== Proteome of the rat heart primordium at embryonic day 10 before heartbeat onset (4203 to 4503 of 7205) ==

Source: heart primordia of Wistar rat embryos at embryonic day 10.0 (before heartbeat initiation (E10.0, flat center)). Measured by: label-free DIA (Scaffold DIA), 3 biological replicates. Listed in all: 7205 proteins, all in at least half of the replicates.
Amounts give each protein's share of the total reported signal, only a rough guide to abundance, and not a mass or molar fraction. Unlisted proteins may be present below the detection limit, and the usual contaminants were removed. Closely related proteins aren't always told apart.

4203. Men1 [Q9WVR8]  9.9 ppm
4204. Nfrkb [A0A0G2K0N5]  9.9 ppm
4205. Phc1 [D3ZVD1]  9.9 ppm
4206. Ccdc137 [M0RAS3]  9.9 ppm
4207. Ercc2 [D3ZEG9]  9.9 ppm
4208. Rbck1 [Q62921]  9.9 ppm
4209. Hacd3 [D4ABI7]  9.9 ppm
4210. Cdca7 [Q4KM91]  9.9 ppm
4211. Jak1 [G3V9W2]  9.9 ppm
4212. Mavs [Q66HG9]  9.9 ppm
4213. Ythdc2 [D3ZIV8]  9.8 ppm
4214. Gspt2 [A0A096MJE3]  9.8 ppm
4215. Col2a1 [P05539]  9.8 ppm
4216. Clptm1l [D4A416]  9.8 ppm
4217. Skp2 [B2GUZ0]  9.8 ppm
4218. Ppp1r13l [F1LW07]  9.8 ppm
4219. Gtf2h2 [A0JN27]  9.8 ppm
4220. Use1 [F1LQ22]  9.8 ppm
4221. Vps18 [B5DFJ4]  9.8 ppm
4222. Casc3 [Q8K3X0]  9.8 ppm
4223. Trim35 [Q5RKG6]  9.8 ppm
4224. Alkbh5 [D3ZKD3]  9.8 ppm
4225. F12 [D3ZTE0]  9.8 ppm
4226. Znhit2 [B5DEI7]  9.8 ppm
4227. Apcs [P23680]  9.7 ppm
4228. Ncoa3 [Q9EPU2]  9.7 ppm
4229. Tssc4 [Q5XIB1]  9.7 ppm
4230. Septin9 [F1LN75]  9.7 ppm
4231. Fam92a [D3ZP87]  9.7 ppm
4232. RGD1308601 [D4A3X1]  9.7 ppm
4233. Taf2 [F1LNY6]  9.7 ppm
4234. Smad2 [O70436]  9.7 ppm
4235. Gmeb1 [Q9QUZ8]  9.7 ppm
4236. Katna1 [Q6E0V2]  9.7 ppm
4237. Hint3 [Q8K3P7]  9.7 ppm
4238. Fadd [Q8R2E7]  9.6 ppm
4239. Snip1 [Q5M9G6]  9.6 ppm
4240. Arhgef18 [F1LT94]  9.6 ppm
4241. Nktr [M0R991]  9.6 ppm
4242. Tmem132a [Q80WF4]  9.6 ppm
4243. Dctd [Q5M9G0]  9.6 ppm
4244. Acd [Q4FZR5]  9.6 ppm
4245. Ptgis [Q62969]  9.6 ppm
4246. Cnot7 [B3DMA5]  9.6 ppm
4247. Abl1 [E9PT20]  9.6 ppm
4248. Sh2b1 [Q62985]  9.6 ppm
4249. Atp7a [P70705]  9.6 ppm
4250. Rnf123 [D3ZXK7]  9.6 ppm
4251. Ube3d [Q3T1H6]  9.6 ppm
4252. Oxr1 [Q4V8B0]  9.6 ppm
4253. Cavin1 [P85125]  9.5 ppm
4254. Ggt1 [P07314]  9.5 ppm
4255. Fam162a [Q4QQV3]  9.5 ppm
4256. Exog [D3ZTW9]  9.5 ppm
4257. Slc30a7 [Q5BJM8]  9.5 ppm
4258. C7 [A0A0G2K7X7]  9.5 ppm
4259. Tcf12 [P51514]  9.4 ppm
4260. Polr3g [D4A1K1]  9.4 ppm
4261. Rnpc3 [Q4G055]  9.4 ppm
4262. Bcr [F1LXF1]  9.4 ppm
4263. Mien1 [D3ZSU7]  9.4 ppm
4264. Naxd [D4AAT7]  9.4 ppm
4265. Fech [D3ZBM3]  9.4 ppm
4266. Trmt61a [Q6AY46]  9.4 ppm
4267. Ift122 [A0A0G2JZL6]  9.4 ppm
4268. Zfp407 [D3ZVE0]  9.4 ppm
4269. Ess2 [Q5EB95]  9.4 ppm
4270. Efnb1 [P52796]  9.4 ppm
4271. Mme [P07861]  9.3 ppm
4272. Mettl7a [Q3KRE2]  9.3 ppm
4273. Mob2 [D3ZLX3]  9.3 ppm
4274. Ralbp1 [Q62796]  9.3 ppm
4275. RGD1304884 [D4A3C2]  9.3 ppm
4276. Elp4 [F1M086]  9.3 ppm
4277. Tmem230 [Q5BJP5]  9.3 ppm
4278. A0JPQ7, Uncharacterized protein C19orf47 homolog  9.3 ppm
4279. Aebp1 [A2RUV9]  9.3 ppm
4280. Acsf3 [D3ZUX7]  9.3 ppm
4281. Elf2 [Q5XIT5]  9.3 ppm
4282. Atg2a [D3ZT64]  9.3 ppm
4283. Cyb5r4 [Q68EJ0]  9.3 ppm
4284. Thoc1 [P59924]  9.2 ppm
4285. Ephb3 [D3ZH39]  9.2 ppm
4286. Tada3 [Q4V8F5]  9.2 ppm
4287. Ing3 [Q498T3]  9.2 ppm
4288. Ice1 [D3ZK16]  9.2 ppm
4289. Polr2m [Q91XQ4]  9.2 ppm
4290. Igfbp7 [F1M9B2]  9.2 ppm
4291. Hs2st1 [G3V7N0]  9.2 ppm
4292. Prkd2 [Q5XIS9]  9.2 ppm
4293. Tmem126a [Q5HZA9]  9.2 ppm
4294. Cep170b [D4A1G8]  9.2 ppm
4295. Phrf1 [Q63625]  9.2 ppm
4296. RGD1565685 [B1WBZ6]  9.2 ppm
4297. Ttf1 [D4A1Z7]  9.2 ppm
4298. Tubgcp4 [D3ZVR0]  9.2 ppm
4299. Mecp2 [Q00566]  9.2 ppm
4300. Nbn [Q9JIL9]  9.2 ppm
4301. Senp1 [F1LVT6]  9.2 ppm
4302. Scml2 [D3ZRL8]  9.2 ppm
4303. Patj [F1MAD2]  9.2 ppm
4304. Kti12 [Q5I0L7]  9.1 ppm
4305. Klhl11 [D3ZPJ1]  9.1 ppm
4306. Cluap1 [Q6AYJ5]  9.1 ppm
4307. Mnd1 [F1LWN6]  9.1 ppm
4308. Rmnd5a [D3ZWU9]  9.1 ppm
4309. A0A0G2K290, Ig-like domain-containing protein  9.1 ppm
4310. Irf2bpl [Q5EIC4]  9.1 ppm
4311. Ndufb8 [B2RYS8]  9.1 ppm
4312. Dcp2 [M0RBQ1]  9.1 ppm
4313. Pnma2 [D4A068]  9.1 ppm
4314. Smap1 [M0RC57]  9.1 ppm
4315. Tinf2 [Q5XIB8]  9.1 ppm
4316. Amn [D3ZFK9]  9.1 ppm
4317. Atp2c1 [Q64566]  9.1 ppm
4318. Stxbp3 [Q99PV2]  9.1 ppm
4319. Ccdc88c [D4A9W1]  9.1 ppm
4320. Erf [D3ZJW0]  9.1 ppm
4321. Ralgps2 [A0A0G2JTI5]  9.1 ppm
4322. Exoc1 [A0A0G2K2V5]  9.1 ppm
4323. Ndufa6 [D4A3V2]  9 ppm
4324. Usp16 [Q2KJ09]  9 ppm
4325. Eef1akmt1 [A0A0G2KAX1]  9 ppm
4326. Armcx3 [Q5XID7]  9 ppm
4327. A1bgl1 [F1LYQ4]  9 ppm
4328. Ogn [D3ZVB7]  9 ppm
4329. Ppp2r5c [A0A0G2JZD1]  9 ppm
4330. Lrrc41 [Q5M9H1]  9 ppm
4331. Abt1 [Q4KLM5]  9 ppm
4332. Sugp2 [D3ZJH2]  9 ppm
4333. Rab5b [A1L1J8]  9 ppm
4334. Hsd17b8 [Q6MGB5]  9 ppm
4335. Lrrc1 [G3V6R4]  9 ppm
4336. Tspan14 [D4A0Z1]  9 ppm
4337. Slc38a1 [Q9JM15]  9 ppm
4338. Taf12 [A0A0G2JZ70]  8.9 ppm
4339. Gpbp1 [H9BFG8]  8.9 ppm
4340. Evi5 [D3ZJN9]  8.9 ppm
4341. Kdm5a [A0A0G2JTU9]  8.9 ppm
4342. Ccnt1 [D3ZC98]  8.9 ppm
4343. L3mbtl2 [Q3MIF2]  8.9 ppm
4344. Snx7 [Q66H41]  8.9 ppm
4345. Tgfb1i1 [Q99PD6]  8.9 ppm
4346. Dapk3 [O88764]  8.9 ppm
4347. Cox6a1 [P10818]  8.9 ppm
4348. Ctif [A0A0G2JZZ3]  8.9 ppm
4349. Ift22 [Q5FVJ7]  8.9 ppm
4350. A0A096MJJ0, Glycoprotein IIIb  8.9 ppm
4351. Rbm45 [Q8CFD1]  8.9 ppm
4352. Mad2l1bp [Q5I0J2]  8.9 ppm
4353. Gcfc2 [D4A3Z4]  8.9 ppm
4354. Pigt [D4A604]  8.9 ppm
4355. Commd5 [Q9ERR2]  8.9 ppm
4356. Kat14 [D3ZSX8]  8.9 ppm
4357. Rb1cc1 [D3ZHK4]  8.8 ppm
4358. C8b [P55314]  8.8 ppm
4359. RGD1310352 [D3ZQ77]  8.8 ppm
4360. Mrpl11 [Q5XIE3]  8.8 ppm
4361. Sdk2 [A0A0G2K999]  8.8 ppm
4362. LOC100912042 [G3V6N4]  8.8 ppm
4363. Cnnm3 [D4ACK7]  8.8 ppm
4364. Gps2 [Q5XII2]  8.8 ppm
4365. Sun2 [D3ZTT7]  8.8 ppm
4366. Cant1 [Q8K4Y7]  8.8 ppm
4367. Ethe1 [B0BNJ4]  8.8 ppm
4368. Utp23 [B1WBU0]  8.8 ppm
4369. Kctd15 [B5DF44]  8.8 ppm
4370. Rcbtb2 [Q6P798]  8.8 ppm
4371. Acta2 [P62738]  8.7 ppm
4372. Fzd2 [Q08464]  8.7 ppm
4373. Gstz1 [P57113]  8.7 ppm
4374. Mrpl34 [Q5XFV6]  8.7 ppm
4375. Prodh1 [F1MAR6]  8.7 ppm
4376. Gosr1 [Q62931]  8.7 ppm
4377. Prcc [B2RYA6]  8.7 ppm
4378. Abl2 [F1M0N1]  8.6 ppm
4379. Smg7 [D4ACJ3]  8.6 ppm
4380. Epha1 [D3ZDH4]  8.6 ppm
4381. Psmg3 [D3ZIU2]  8.6 ppm
4382. Cep290 [A0A0G2K929]  8.6 ppm
4383. Yy1 [Q8CHJ4]  8.6 ppm
4384. Dnm3 [Q08877]  8.6 ppm
4385. Nedd4l [A0A0G2JXP3]  8.6 ppm
4386. Map2k7 [Q4KSH7]  8.6 ppm
4387. Chuk [G3V926]  8.6 ppm
4388. Ptpra [Q03348]  8.6 ppm
4389. Pam16 [D3ZZV1]  8.6 ppm
4390. Ufsp2 [Q5XIB4]  8.6 ppm
4391. Mcph1 [D3ZJM7]  8.6 ppm
4392. Tcf3 [P21677]  8.6 ppm
4393. Slc30a1 [Q62720]  8.6 ppm
4394. Fundc2 [D3ZAQ0]  8.6 ppm
4395. Zfand1 [D3ZQI4]  8.6 ppm
4396. Mrpl50 [D3ZYL4]  8.6 ppm
4397. Rab28 [P51158]  8.5 ppm
4398. Mrpl3 [P18665]  8.5 ppm
4399. Magt1 [O35777]  8.5 ppm
4400. Tmem201 [D3ZBW3]  8.5 ppm
4401. Tfap2a [P58197]  8.5 ppm
4402. Lactb [D3ZFJ6]  8.5 ppm
4403. Pip4k2a [Q9R0I8]  8.5 ppm
4404. Tsc22d4 [Q3B8N7]  8.5 ppm
4405. Nhlrc2 [D3ZLM5]  8.5 ppm
4406. Raph1 [D4ADX8]  8.5 ppm
4407. Pias4 [B5DFF9]  8.5 ppm
4408. Fbln2 [G3V6X1]  8.5 ppm
4409. Nepro [Q5I0D2]  8.5 ppm
4410. Gde1 [Q9JL55]  8.5 ppm
4411. Znf830 [Q3MHS2]  8.5 ppm
4412. Elmo2 [G3V982]  8.5 ppm
4413. Npepl1 [D4A3E2]  8.5 ppm
4414. Kdm6a [A0A0G2K6D0]  8.4 ppm
4415. Vwa5a [Q75WE7]  8.4 ppm
4416. Cdk6 [F1MA87]  8.4 ppm
4417. Ubap1 [Q5XIS7]  8.4 ppm
4418. Map3k7 [P0C8E4]  8.4 ppm
4419. Gzmb [P18291]  8.4 ppm
4420. Tsfm [Q9QYU2]  8.4 ppm
4421. Rabep1 [O35550]  8.4 ppm
4422. Pctp [P53809]  8.4 ppm
4423. Mettl9 [D3ZZ04]  8.4 ppm
4424. Adnp2 [A0A0G2JT49]  8.4 ppm
4425. Msantd4 [Q501L3]  8.4 ppm
4426. Tvp23b [M0R766]  8.4 ppm
4427. Spindoc [D4AED1]  8.3 ppm
4428. Mgarp [D4A4W7]  8.3 ppm
4429. Mrps6 [F1M6D0]  8.3 ppm
4430. Edem3 [D4AB70]  8.3 ppm
4431. Kmt2a [F1M0L3]  8.3 ppm
4432. Ppm1d [B1WCA0]  8.3 ppm
4433. Uevld [F1M0M3]  8.3 ppm
4434. Adam17 [Q9Z1K9]  8.3 ppm
4435. Abhd11 [D3ZXK4]  8.3 ppm
4436. Apc [P70478]  8.3 ppm
4437. Rsbn1 [D4A1U7]  8.3 ppm
4438. Nupl2 [D3ZHV0]  8.3 ppm
4439. Abi2 [F1LYA6]  8.2 ppm
4440. Trafd1 [Q99MM4]  8.2 ppm
4441. Wwp1 [Q4V8H7]  8.2 ppm
4442. Ipo13 [Q9JM04]  8.2 ppm
4443. Ikbip [Q5EAJ6]  8.2 ppm
4444. Cog6 [Q68FP9]  8.2 ppm
4445. Zfp521 [A0A0G2JT53]  8.2 ppm
4446. Dhx40 [Q5XI69]  8.2 ppm
4447. Stard3nl [Q5U205]  8.2 ppm
4448. A0A0G2JXG5, Uncharacterized protein  8.2 ppm
4449. Edrf1 [A0A0G2K4K6]  8.2 ppm
4450. Glb1 [D3ZUM4]  8.2 ppm
4451. Clcn5 [P51796]  8.2 ppm
4452. Pycr1 [D3ZXI0]  8.2 ppm
4453. Eif2ak2 [Q63184]  8.2 ppm
4454. Steap3 [Q5RKL5]  8.2 ppm
4455. Bag5 [Q5QJC9]  8.2 ppm
4456. Chid1 [A0JPQ9]  8.1 ppm
4457. Ddx11 [A0A0G2K8J3]  8.1 ppm
4458. Coq7 [Q63619]  8.1 ppm
4459. Spdl1 [Q3KR99]  8.1 ppm
4460. Fahd2a [B2RYW9]  8.1 ppm
4461. Trim24 [F7ESX8]  8.1 ppm
4462. Ttc13 [A0A0G2JZ94]  8.1 ppm
4463. Poglut3 [Q566E5]  8.1 ppm
4464. Tom1l1 [F1LM81]  8.1 ppm
4465. Arpin [D4A1B2]  8.1 ppm
4466. Kyat1 [Q08415]  8.1 ppm
4467. Mafg [Q76MX4]  8.1 ppm
4468. Asah1 [Q6P7S1]  8.1 ppm
4469. Yipf4 [Q5M7T4]  8.1 ppm
4470. Mtmr6 [A0A0G2JXT6]  8.1 ppm
4471. Ccdc51 [Q5PPN7]  8.1 ppm
4472. Atp6v1d [Q6P503]  8.1 ppm
4473. Cyth2 [P63035]  8.1 ppm
4474. Fam76a [D3ZEU8]  8.1 ppm
4475. Lemd3 [F1LWZ8]  8.1 ppm
4476. Rpusd4 [Q4QQT0]  8.1 ppm
4477. Tsc1 [Q9Z136]  8.1 ppm
4478. Snupn [Q68FP5]  8.1 ppm
4479. A0A0G2K5D2, Ig-like domain-containing protein  8.1 ppm
4480. Smyd1 [D4A3D2]  8.1 ppm
4481. Cyld [Q66H62]  8.1 ppm
4482. Ube2h [M0R4P9]  8 ppm
4483. Eml3 [D4A4R1]  8 ppm
4484. Rnf181 [Q6AXU4]  8 ppm
4485. Rad1 [D3ZC52]  8 ppm
4486. Brd9 [D4ACF5]  8 ppm
4487. Cdkal1 [F1LV76]  8 ppm
4488. Zc4h2 [B1WC48]  8 ppm
4489. Smpdl3b [Q4V7D9]  8 ppm
4490. Tollip [A2RUW1]  8 ppm
4491. Gprasp1 [Q920R4]  8 ppm
4492. Hspb11 [A0A0G2K664]  8 ppm
4493. Icam1 [Q00238]  8 ppm
4494. Lgmn [Q9R0J8]  8 ppm
4495. Lmf2 [A1L1J9]  8 ppm
4496. Lyrm2 [B2GV91]  8 ppm
4497. Itpr3 [Q63269]  7.9 ppm
4498. Frem1 [D3ZC92]  7.9 ppm
4499. Palm2 [A0A096MIZ1]  7.9 ppm
4500. Stau2 [Q68SB1]  7.9 ppm
4501. Ift140 [F1LY69]  7.9 ppm
4502. Ttc9c [Q6P5P3]  7.9 ppm
4503. Ogfod1 [D4ACB4]  7.9 ppm